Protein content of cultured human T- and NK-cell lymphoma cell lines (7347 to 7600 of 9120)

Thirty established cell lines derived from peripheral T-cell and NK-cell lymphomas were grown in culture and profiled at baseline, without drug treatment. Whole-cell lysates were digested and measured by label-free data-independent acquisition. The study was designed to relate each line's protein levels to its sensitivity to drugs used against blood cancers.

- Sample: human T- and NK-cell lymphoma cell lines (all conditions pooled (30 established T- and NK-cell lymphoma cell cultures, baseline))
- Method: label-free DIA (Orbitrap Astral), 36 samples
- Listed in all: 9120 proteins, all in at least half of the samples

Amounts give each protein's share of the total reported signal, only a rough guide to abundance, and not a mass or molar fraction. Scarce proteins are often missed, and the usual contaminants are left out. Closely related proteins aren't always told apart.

| rank | symbol | amount (ppm) | detected in |
| --- | --- | --- | --- |
| 7347 | AOAH | 3.7 | 34/36 |
| 7348 | EID1 | 3.7 | 34/36 |
| 7349 | SESTD1 | 3.7 | 33/36 |
| 7350 | TCEAL1 | 3.7 | 20/36 |
| 7351 | YAE1 | 3.7 | 36/36 |
| 7352 | STBD1 | 3.7 | 28/36 |
| 7353 | ATXN1 | 3.7 | 31/36 |
| 7354 | R3HDM2 | 3.7 | 36/36 |
| 7355 | ANKRD46 | 3.7 | 34/36 |
| 7356 | POC1B | 3.7 | 36/36 |
| 7357 | CEP112 | 3.7 | 30/36 |
| 7358 | NEU3 | 3.7 | 36/36 |
| 7359 | PLXNA1 | 3.7 | 36/36 |
| 7360 | ZNF354A | 3.7 | 28/36 |
| 7361 | RNF4 | 3.7 | 36/36 |
| 7362 | FEM1A | 3.7 | 36/36 |
| 7363 | SMCR8 | 3.7 | 36/36 |
| 7364 | CUBN | 3.7 | 34/36 |
| 7365 | DPF3 | 3.7 | 33/36 |
| 7366 | PALS1 | 3.7 | 34/36 |
| 7367 | TNK2 | 3.7 | 36/36 |
| 7368 | BCL2L13 | 3.7 | 36/36 |
| 7369 | DBF4 | 3.7 | 36/36 |
| 7370 | DSCAM | 3.7 | 33/36 |
| 7371 | LRRC8A | 3.7 | 36/36 |
| 7372 | C2CD2L | 3.7 | 36/36 |
| 7373 | KDM4B | 3.7 | 36/36 |
| 7374 | ERN1 | 3.7 | 34/36 |
| 7375 | FBXW5 | 3.7 | 36/36 |
| 7376 | SGO2 | 3.7 | 36/36 |
| 7377 | KCTD2 | 3.7 | 36/36 |
| 7378 | YDJC | 3.7 | 36/36 |
| 7379 | VWA5A | 3.7 | 27/36 |
| 7380 | METTL25 | 3.6 | 36/36 |
| 7381 | ANKS3 | 3.6 | 36/36 |
| 7382 | PLSCR1 | 3.6 | 32/36 |
| 7383 | SRRD | 3.6 | 33/36 |
| 7384 | ARF1 | 3.6 | 35/36 |
| 7385 | RLF | 3.6 | 36/36 |
| 7386 | ZNF562 | 3.6 | 36/36 |
| 7387 | HASPIN | 3.6 | 36/36 |
| 7388 | AKTIP | 3.6 | 36/36 |
| 7389 | ARV1 | 3.6 | 35/36 |
| 7390 | WASF1 | 3.6 | 27/36 |
| 7391 | EVC2 | 3.6 | 36/36 |
| 7392 | TSPAN14 | 3.6 | 35/36 |
| 7393 | SEC61G | 3.6 | 36/36 |
| 7394 | ORMDL2 | 3.6 | 36/36 |
| 7395 | MTX2 | 3.6 | 34/36 |
| 7396 | TMEM135 | 3.6 | 29/36 |
| 7397 | LMTK2 | 3.6 | 36/36 |
| 7398 | KLHL8 | 3.6 | 36/36 |
| 7399 | RFX1 | 3.6 | 36/36 |
| 7400 | PMS2CL | 3.6 | 36/36 |
| 7401 | SIGMAR1 | 3.6 | 35/36 |
| 7402 | FZR1 | 3.6 | 36/36 |
| 7403 | ZFP1 | 3.6 | 36/36 |
| 7404 | NEO1 | 3.6 | 32/36 |
| 7405 | ZMYM3 | 3.6 | 36/36 |
| 7406 | LAT2 | 3.6 | 26/36 |
| 7407 | ALPK2 | 3.6 | 22/36 |
| 7408 | DCAF10 | 3.6 | 36/36 |
| 7409 | SHROOM1 | 3.6 | 33/36 |
| 7410 | FAM234A | 3.6 | 34/36 |
| 7411 | PHLDA1 | 3.6 | 22/36 |
| 7412 | CRAMP1 | 3.6 | 36/36 |
| 7413 | RNF168 | 3.6 | 36/36 |
| 7414 | IFT52 | 3.6 | 36/36 |
| 7415 | PEX13 | 3.6 | 36/36 |
| 7416 | SLF2 | 3.6 | 36/36 |
| 7417 | RGPD1 | 3.6 | 36/36 |
| 7418 | ENAH | 3.6 | 21/36 |
| 7419 | MYL9 | 3.6 | 36/36 |
| 7420 | FIG4 | 3.6 | 36/36 |
| 7421 | PHOSPHO2 | 3.6 | 32/36 |
| 7422 | KIAA0586 | 3.6 | 36/36 |
| 7423 | NDUFB8 | 3.6 | 34/36 |
| 7424 | EVI5 | 3.6 | 35/36 |
| 7425 | WDR53 | 3.6 | 36/36 |
| 7426 | CISD3 | 3.5 | 33/36 |
| 7427 | TRAF3IP1 | 3.5 | 34/36 |
| 7428 | BCL9L | 3.5 | 33/36 |
| 7429 | NEK6 | 3.5 | 22/36 |
| 7430 | PER1 | 3.5 | 35/36 |
| 7431 | SLC7A6 | 3.5 | 36/36 |
| 7432 | GPSM1 | 3.5 | 28/36 |
| 7433 | DCLRE1C | 3.5 | 36/36 |
| 7434 | MLX | 3.5 | 36/36 |
| 7435 | FAAP20 | 3.5 | 29/36 |
| 7436 | CKAP4 | 3.5 | 18/36 |
| 7437 | SENP7 | 3.5 | 36/36 |
| 7438 | CERS5 | 3.5 | 34/36 |
| 7439 | ANKDD1A | 3.5 | 34/36 |
| 7440 | HSP90AA2P | 3.5 | 32/36 |
| 7441 | NAGPA | 3.5 | 31/36 |
| 7442 | POMGNT1 | 3.5 | 36/36 |
| 7443 | UNC13B | 3.5 | 32/36 |
| 7444 | SLC12A9 | 3.5 | 36/36 |
| 7445 | ZNF526 | 3.5 | 36/36 |
| 7446 | METTL6 | 3.5 | 36/36 |
| 7447 | SEPTIN3 | 3.5 | 35/36 |
| 7448 | GSDME | 3.5 | 19/36 |
| 7449 | CEMIP2 | 3.5 | 36/36 |
| 7450 | MVB12A | 3.5 | 36/36 |
| 7451 | GDPD1 | 3.5 | 36/36 |
| 7452 | SMAD3 | 3.5 | 33/36 |
| 7453 | ICE1 | 3.5 | 36/36 |
| 7454 | HYKK | 3.5 | 33/36 |
| 7455 | HEMK1 | 3.5 | 36/36 |
| 7456 | ARMC7 | 3.5 | 36/36 |
| 7457 | WIPF2 | 3.5 | 35/36 |
| 7458 | UBE2J2 | 3.5 | 36/36 |
| 7459 | METAP1D | 3.5 | 36/36 |
| 7460 | MANEAL | 3.5 | 35/36 |
| 7461 | CLCN5 | 3.5 | 34/36 |
| 7462 | CFH | 3.5 | 26/36 |
| 7463 | MGA | 3.5 | 36/36 |
| 7464 | IFT81 | 3.5 | 36/36 |
| 7465 | PRKD1 | 3.5 | 21/36 |
| 7466 | SENP5 | 3.5 | 36/36 |
| 7467 | WWC3 | 3.5 | 26/36 |
| 7468 | CRY2 | 3.4 | 36/36 |
| 7469 | BAK1 | 3.4 | 33/36 |
| 7470 | EVI2B | 3.4 | 26/36 |
| 7471 | NEDD9 | 3.4 | 31/36 |
| 7472 | STK35 | 3.4 | 36/36 |
| 7473 | CCDC85C | 3.4 | 30/36 |
| 7474 | ZNF684 | 3.4 | 29/36 |
| 7475 | TRMT12 | 3.4 | 32/36 |
| 7476 | CYB5R1 | 3.4 | 34/36 |
| 7477 | ASXL3 | 3.4 | 35/36 |
| 7478 | TNIP2 | 3.4 | 36/36 |
| 7479 | ASB9 | 3.4 | 25/36 |
| 7480 | KMT2E | 3.4 | 36/36 |
| 7481 | ZNHIT1 | 3.4 | 36/36 |
| 7482 | UACA | 3.4 | 31/36 |
| 7483 | ZNF33A | 3.4 | 36/36 |
| 7484 | FAM72C/FAM72D | 3.4 | 31/36 |
| 7485 | FAM53B | 3.4 | 33/36 |
| 7486 | TTC17 | 3.4 | 36/36 |
| 7487 | IRS1 | 3.4 | 36/36 |
| 7488 | LSM11 | 3.4 | 36/36 |
| 7489 | ZNF669 | 3.4 | 32/36 |
| 7490 | CTDSP1 | 3.4 | 32/36 |
| 7491 | ODC1 | 3.4 | 34/36 |
| 7492 | ATP11C | 3.4 | 34/36 |
| 7493 | TMEM183A | 3.4 | 35/36 |
| 7494 | RWDD3 | 3.4 | 35/36 |
| 7495 | BCAS4 | 3.4 | 32/36 |
| 7496 | IFT70B | 3.4 | 29/36 |
| 7497 | ZNF658 | 3.4 | 36/36 |
| 7498 | SERPINI1 | 3.4 | 31/36 |
| 7499 | GNB5 | 3.4 | 36/36 |
| 7500 | NBEAL1 | 3.4 | 36/36 |
| 7501 | COX11 | 3.4 | 34/36 |
| 7502 | GPR180 | 3.4 | 35/36 |
| 7503 | SECISBP2L | 3.4 | 36/36 |
| 7504 | TRANK1 | 3.4 | 36/36 |
| 7505 | YIPF1 | 3.4 | 36/36 |
| 7506 | GAS2L1 | 3.4 | 28/36 |
| 7507 | ARHGEF11 | 3.4 | 32/36 |
| 7508 | SFMBT1 | 3.4 | 36/36 |
| 7509 | B4GALT5 | 3.4 | 35/36 |
| 7510 | EPPK1 | 3.4 | 34/36 |
| 7511 | BSCL2 | 3.4 | 36/36 |
| 7512 | ATF6 | 3.4 | 36/36 |
| 7513 | RNF6 | 3.4 | 36/36 |
| 7514 | MCC | 3.4 | 26/36 |
| 7515 | SLC25A1 | 3.4 | 36/36 |
| 7516 | ZNF101 | 3.4 | 36/36 |
| 7517 | TOMM5 | 3.4 | 29/36 |
| 7518 | TBX21 | 3.3 | 21/36 |
| 7519 | OGFRL1 | 3.3 | 33/36 |
| 7520 | SERPINB7 | 3.3 | 26/36 |
| 7521 | CCDC28A | 3.3 | 36/36 |
| 7522 | TRIOBP | 3.3 | 36/36 |
| 7523 | PPM1H | 3.3 | 30/36 |
| 7524 | CHST11 | 3.3 | 33/36 |
| 7525 | SORBS3 | 3.3 | 21/36 |
| 7526 | MRFAP1L2 | 3.3 | 35/36 |
| 7527 | OSTM1 | 3.3 | 31/36 |
| 7528 | ATAT1 | 3.3 | 36/36 |
| 7529 | COX16 | 3.3 | 34/36 |
| 7530 | JOSD2 | 3.3 | 35/36 |
| 7531 | FHL1 | 3.3 | 23/36 |
| 7532 | DCAF12 | 3.3 | 36/36 |
| 7533 | FNDC3B | 3.3 | 36/36 |
| 7534 | MAZ | 3.3 | 36/36 |
| 7535 | SLC25A10 | 3.3 | 33/36 |
| 7536 | THEMIS2 | 3.3 | 24/36 |
| 7537 | ZNF747 | 3.3 | 32/36 |
| 7538 | MTRF1L | 3.3 | 36/36 |
| 7539 | ZNF12 | 3.3 | 32/36 |
| 7540 | IFT20 | 3.3 | 36/36 |
| 7541 | MTNAP1 | 3.3 | 36/36 |
| 7542 | WDFY4 | 3.3 | 18/36 |
| 7543 | CXADR | 3.3 | 29/36 |
| 7544 | DHRSX | 3.3 | 34/36 |
| 7545 | PARD6G | 3.3 | 31/36 |
| 7546 | ITPKA | 3.3 | 33/36 |
| 7547 | SP3 | 3.3 | 36/36 |
| 7548 | KLHDC2 | 3.3 | 36/36 |
| 7549 | RUFY2 | 3.3 | 36/36 |
| 7550 | BTG1 | 3.3 | 33/36 |
| 7551 | ITK | 3.3 | 26/36 |
| 7552 | XPC | 3.3 | 35/36 |
| 7553 | GALNT14 | 3.3 | 18/36 |
| 7554 | CTNNBIP1 | 3.3 | 29/36 |
| 7555 | PTP4A1 | 3.3 | 36/36 |
| 7556 | MBTPS2 | 3.3 | 35/36 |
| 7557 | BICRA | 3.3 | 36/36 |
| 7558 | CTTNBP2NL | 3.3 | 36/36 |
| 7559 | ANGEL1 | 3.3 | 36/36 |
| 7560 | IPP | 3.3 | 36/36 |
| 7561 | SH3RF1 | 3.3 | 28/36 |
| 7562 | CLIC5 | 3.3 | 33/36 |
| 7563 | ARRDC1 | 3.3 | 35/36 |
| 7564 | SNX9 | 3.3 | 26/36 |
| 7565 | ARHGEF40 | 3.3 | 36/36 |
| 7566 | AKAP12 | 3.2 | 29/36 |
| 7567 | FBXL20 | 3.2 | 36/36 |
| 7568 | DTNB | 3.2 | 32/36 |
| 7569 | COP1 | 3.2 | 36/36 |
| 7570 | BEND3 | 3.2 | 34/36 |
| 7571 | NFATC3 | 3.2 | 36/36 |
| 7572 | ANKIB1 | 3.2 | 36/36 |
| 7573 | NAPB | 3.2 | 36/36 |
| 7574 | POC1A | 3.2 | 36/36 |
| 7575 | WWC1 | 3.2 | 20/36 |
| 7576 | CCDC28B | 3.2 | 34/36 |
| 7577 | USP33 | 3.2 | 36/36 |
| 7578 | FAM185A | 3.2 | 34/36 |
| 7579 | KCTD17 | 3.2 | 36/36 |
| 7580 | BLZF1 | 3.2 | 36/36 |
| 7581 | SNX10 | 3.2 | 33/36 |
| 7582 | RAB11FIP5 | 3.2 | 22/36 |
| 7583 | ULBP2 | 3.2 | 30/36 |
| 7584 | ZC3H12C | 3.2 | 36/36 |
| 7585 | SORT1 | 3.2 | 28/36 |
| 7586 | SCAP | 3.2 | 36/36 |
| 7587 | ENTPD6 | 3.2 | 36/36 |
| 7588 | ARSK | 3.2 | 34/36 |
| 7589 | GSTM4 | 3.2 | 27/36 |
| 7590 | PXMP2 | 3.2 | 32/36 |
| 7591 | FIZ1 | 3.2 | 36/36 |
| 7592 | GRAMD4 | 3.2 | 28/36 |
| 7593 | UBXN8 | 3.2 | 34/36 |
| 7594 | ZMYM6 | 3.2 | 36/36 |
| 7595 | ZNF564 | 3.2 | 35/36 |
| 7596 | SLC9A1 | 3.2 | 36/36 |
| 7597 | GALC | 3.2 | 29/36 |
| 7598 | RHBDF2 | 3.2 | 36/36 |
| 7599 | GPATCH2L | 3.2 | 36/36 |
| 7600 | UHMK1 | 3.2 | 36/36 |